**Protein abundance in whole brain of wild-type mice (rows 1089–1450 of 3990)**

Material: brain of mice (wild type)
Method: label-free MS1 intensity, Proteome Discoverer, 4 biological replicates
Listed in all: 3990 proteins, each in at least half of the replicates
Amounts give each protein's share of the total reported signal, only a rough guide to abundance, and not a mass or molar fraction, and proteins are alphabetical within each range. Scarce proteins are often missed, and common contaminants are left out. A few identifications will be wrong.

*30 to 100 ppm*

Ablim2
Acaa1a
Acadvl
Acap2
Aco1
Acot13
Acp1
Acsf2
Acsl1
Acyp1
Adam22
Adam23
Adk
Adss1
Afg3l2
Ak4
Akr7a2
Aldh9a1
Alg2
Alyref
Ampd2
Ap1g1
Ap1m1
Ap3m2
Ap3s1
Arl3
Arrb1
Asap1
Ass1
Astn1
Atad1
Atcay
Atp1b3
Atp5mf
Atp6ap1
Atp6v1g1
Atxn10
Bcat1
Bcl2l13
Blvra
Blvrb
Brsk2
Btf3l4
C2cd2l
Cacna2d3
Cacybp
Calu
Capns1
Caprin1
Capza1
Ccdc136
Ccdc47
Ccdc92
Cd82
Cd99l2
Cdh13
Cdh2
Cdk5
Chl1
Chmp4b
Chordc1
Ckap4
Cldn11
Clip1
Cntnap2
Copa
Copg1
Cops5
Cops7a
Coro1b
Coro2b
Cox6c
Cpe
Crk
Csnk2b
Ctnna1
Cttnbp2
Cyb5a
Cyb5b
Cyria
Dbt
Dclk2
Ddx17
Ddx6
Diaph2
Dip2b
Dlgap3
Dnpep
Dpp3
Dtd1
Dtna
Dync1i2
Eftud2
Eif1
Eif2s2
Eif3c
Eif3j1
Eif4b
Eif4g1
Eif4g3
Eif5
Eml1
Ephx1
Epn1
Erc1
Erlin2
Erp29
Ezr
Fahd2a
FAM120A
Fam162a
Fam169a
Farsa
Fbxl16
Fech
Fermt2
Fkbp3
Fkbp8
Flna
Gabarapl2
Gabrb2
Gas7
Get3
Glg1
Gltp
Gng7
Gpcpd1
Gpx4
Grb2
Grin1
Grin2b
Grm1
Grpel1
Gsk3b
Gspt1
Gsr
H1-2
H2ac25
H3c1
Hapln1
Hdgfl3
Hdhd2
Hepacam
Hgs
Hibadh
Hip1r
Hmox2
Hnrnpa0
Hnrnpdl
Hsbp1
Hsd17b10
Htt
Huwe1
Iars1
Inpp1
Inpp4a
Ipo7
Kctd12
Kctd16
Khdrbs1
Khsrp
Klc2
Kras
Lamc1
Lancl1
Lars1
Lgalsl
Lgmn
Lin7c
Lrrc47
Lrrc57
Lrrc7
Lsm14a
Lxn
Mal2
Maob
Mapre1
Mark1
Mat2a
Mccc1
Mcu
Mfn2
Mgll
Mink1
Mlycd
Mmut
Mpc2
Mpp3
Mpst
Myef2
Myo1d
Myo6
Nagk
Naxd
Ndrg4
Ndufa3
Ndufb6
Ndufs7
Nedd8
Ngef
Nipsnap1
Nomo1
Nptxr
Nrxn3
Nsun2
Nt5c
Nudt3
Nutf2
Omg
Opalin
Oplah
Pa2g4
Paics
Pcyox1
Pdcd5
Pde10a
Pde1a
Pdia4
Pex5l
Pgls
Pgp
Pip4k2a
Pitpnm1
Plcd1
Plcl1
Plpp3
Plxna4
Por
Ppm1e
Ppm1h
Ppp1r12a
Ppp1r2
Ppp2r5a
Prkcsh
Prmt1
Prpf19
Prpf8
Psd
Psma2
Psma3
Psmb2
Psmb3
Psmb4
Psmb6
Psmd12
Psmd13
Psmd7
Pspc1
Psph
Ptbp2
Ptprd
Rab18
Rab1b
Rab21
Rab3b
Rab3gap1
Rab4b
Rap1b
Rapgef2
Rapgef4
Rars1
Rasal1
Rbbp4
Rbmx
Reep5
Relch
Rgs6
Rgs7
Rhoa
Rida
Rims1
Rmdn3
Rnmt
Rpl13
Rpl14
Rpl21
Rpl23
Rpl8
Rps13
Rps15
Rps16
Rps17
Rps19
Rps21
Rps25
Rps27
Rragc
Rras2
Rrbp1
Ruvbl2
S100a1
Sacm1l
Scrn3
Sec31a
Sema7a
Septin9
Serpina1d
Serpinb1a
Setd7
Sfxn1
Sgta
Shank1
Shank2
Slc2a1
Slc6a9
Slk
Snrnp200
Snrpd1
Snx12
Snx2
Snx5
Sorbs2
Src
Srsf7
Ssb
Stam
Stk39
Stoml2
Strn3
Strn4
Stub1
Stx12
Stx4
Stxbp5l
Sub1
Sugt1
Sv2c
Syn3
Syt7
Tagln
Tardbp
Tbc1d24
Them4
Timm44
Timm50
Tjp1
Tmpo
Tmx3
Tomm20
Tpm4
Tpr
Trappc3
Tsn
Ttc7b
Ttr
Ttyh1
Txnrd1
Uba2
Ube2k
Ube2m
Ube3a
Ubqln1
Ubr4
Uchl3
Uqcrq
Vps26b
Vps29
Vps51
Vta1
Wdr47
Xpnpep1
Zc3h15